## Rattus norvegicus Coq9, Ubiquinone biosynthesis protein COQ9, mitochondrial

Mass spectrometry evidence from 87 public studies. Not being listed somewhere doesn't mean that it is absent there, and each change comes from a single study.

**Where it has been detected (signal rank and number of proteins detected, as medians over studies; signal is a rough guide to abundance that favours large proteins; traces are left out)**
- left ventricle  no. 210 of 5400 (1 study)
- right ventricle  no. 200 of 3200 (2 studies, 180 to 220)
- right atrium  no. 340 of 5700 (1 study)
- muscle  no. 180 of 1400 (1 study)
- heart  no. 230 of 2100 (14 studies, middle half 180 to 370)
- heart left ventricle  no. 280 of 3300 (5 studies, 200 to 600)
- heart ventricle  no. 230 of 2100 (1 study)
- left atrium  no. 400 of 5600 (1 study)
- kidney tubules  no. 460 of 5900 (1 study)
- skeletal muscle  no. 390 of 2600 (2 studies, 250 to 530)
- gastrocnemius muscle  no. 160 of 400 (1 study)
- glomerulus  no. 710 of 6200 (1 study)
- tibialis anterior muscle  no. 250 of 640 (1 study)
- plantaris muscle  no. 350 of 1100 (1 study)
- atrial cardiomyocytes  no. 730 of 4400 (1 study)
- liver  no. 850 of 3000 (14 studies, middle half 730 to 1000)
- primary hepatocytes  no. 720 of 2200 (1 study)
- kidney  no. 1100 of 4000 (6 studies, 850 to 1700)
- spermatocytes  no. 1300 of 4300 (1 study)
- cardiomyocytes  no. 1200 of 3000 (3 studies, 560 to 1200)
- visual cortex  no. 970 of 1900 (1 study)
- spermatids  no. 1400 of 4200 (1 study)
- cardiomyocyte-neuron co-culture  no. 1100 of 2500 (1 study)
- cochlea  no. 1000 of 2000 (1 study)
- frontal cortex  no. 1700 of 5800 (2 studies, 650 to 2800)
- lateral septum  no. 1500 of 3800 (1 study)
- RCS cells  no. 1500 of 3400 (1 study)
- medial prefrontal cortex  no. 1700 of 4500 (1 study)
- INS-1 cells  no. 1800 of 5000 (1 study)
- R28 cells  no. 1700 of 4200 (1 study)
- Sertoli cells  no. 1800 of 4400 (1 study)
- submandibular gland  no. 1800 of 4700 (1 study)
- cerebral cortex  no. 1700 of 3900 (1 study)
- bone marrow mesenchymal stromal cells  no. 2300 of 7300 (1 study)
- brain  no. 1700 of 3500 (5 studies, 1400 to 2000)
- testis  no. 1600 of 2900 (3 studies, 1500 to 2300)
- spinal cord  no. 2300 of 5500 (4 studies, 1600 to 2600)
- INS-1 832/13 cells  no. 1800 of 3200 (1 study)
- nucleus accumbens  no. 2400 of 5900 (2 studies, 1400 to 3400)
- NR8383 cells  no. 2500 of 6000 (1 study)
- hippocampus  no. 2300 of 4800 (5 studies, 1400 to 2600)
- oligodendrocyte precursor cells  no. 2000 of 3400 (1 study)
- neocortex  no. 2200 of 3300 (1 study)
- cortical neurons  no. 2600 of 4700 (1 study)
- cerebellum molecular layer  no. 2900 of 5100 (1 study)
- cerebellar white matter  no. 2900 of 4900 (1 study)
- neurointermediate lobe of pituitary  no. 3500 of 7300 (2 studies, 3000 to 4000)
- medial amygdala  no. 2800 of 4500 (1 study)
- trigeminal ganglion  no. 2900 of 4800 (1 study)
- INS-1E cells  no. 5100 of 10000 (1 study)
- primitive heart tube  no. 4400 of 7100 (1 study)

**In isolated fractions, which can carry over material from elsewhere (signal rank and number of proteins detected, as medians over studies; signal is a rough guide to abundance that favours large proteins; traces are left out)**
- right ventricle, mitochondria  no. 200 of 2500 (1 study)
- heart, mitochondria  no. 160 of 790 (1 study)
- liver, microsomes  no. 740 of 5400 (1 study)
- cardiomyocytes, membranes and myofilaments  no. 390 of 1500 (1 study)

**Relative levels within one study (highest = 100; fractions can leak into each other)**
- left ventricle 100, right ventricle 96, right atrium 47, left atrium 30
- heart 100, skeletal muscle 65, liver 15, kidney 9, down to lung 1
- skeletal muscle 100, kidney 39, testis 15, lung 6
- fractions of INS-1E cells: membranes 100, whole 59, nucleus 24

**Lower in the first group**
- heart tissue of rats | myocardial infarction vs sham operation, 15 days after operation | 2-fold (n=3)
- heart tissue of rats | 15 days vs day of myocardial infarction, untreated | 1.6-fold (n=3)
- liver of male Sprague-Dawley rats | pork protein diet vs casein diet | 2-fold (n=10)
- neonatal rat ventricular myocytes in culture | Tbx18 transduction vs GFP transduction | 1.6-fold (n=5)

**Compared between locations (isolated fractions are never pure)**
- Rattus norvegicus | brain vs liver | 3.3-fold lower (n=3)
- Rattus norvegicus | cardiac fibroblasts vs cardiomyocytes | 4.1-fold lower (n=3)
- Rattus norvegicus | kidney vs lung | 9.3-fold higher (n=8, technical repeats)
- heart tissue of rats | left atrium vs left ventricle | 3.3-fold lower (n=3)
- Rattus norvegicus | liver vs brain | 3.3-fold higher (n=8, technical repeats)
- Rattus norvegicus | lung vs kidney | 7-fold lower (n=4)
- Rattus norvegicus | skeletal muscle vs liver, both fresh frozen | 10-fold higher (n=4)
- heart tissue of rats | right atrium vs right ventricle | 2-fold lower (n=3)
- Rattus norvegicus | leg muscle vs kidney | 2.8-fold higher (n=4)
- Rattus norvegicus | testis vs liver, both fresh frozen | 2.7-fold lower (n=4)
- Rattus norvegicus | testis vs kidney | 2.5-fold lower (n=4)
- Rattus norvegicus | testis vs liver | 2.7-fold lower (n=3)